# FAAH, Fatty acid amide hydrolase in Oryza sativa

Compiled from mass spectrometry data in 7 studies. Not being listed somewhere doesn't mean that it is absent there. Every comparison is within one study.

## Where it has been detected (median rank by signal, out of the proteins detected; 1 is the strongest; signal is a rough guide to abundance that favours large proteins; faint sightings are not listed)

shoot (Oryza sativa with Rhizoctonia solani) | no. 920 of 4300 (1 study)
shoot | no. 980 of 4300 (1 study)
seedling | no. 1400 of 4200 (1 study)
leaf | no. 2800 of 7700 (4 studies, 1900 to 3300)

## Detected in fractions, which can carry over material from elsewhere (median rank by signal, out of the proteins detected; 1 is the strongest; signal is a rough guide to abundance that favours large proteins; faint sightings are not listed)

etiolated seedling, plasma membrane | no. 220 of 1500 (1 study)
leaf, plasma membrane | no. 260 of 2000 (1 study)
shoot, extracellular vesicles | no. 520 of 3900 (1 study)
shoot, extracellular vesicles (Oryza sativa with Rhizoctonia solani) | no. 490 of 3300 (1 study)

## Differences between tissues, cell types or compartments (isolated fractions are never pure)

seed vs leaf [Oryza sativa]: 2.6× lower (n=3)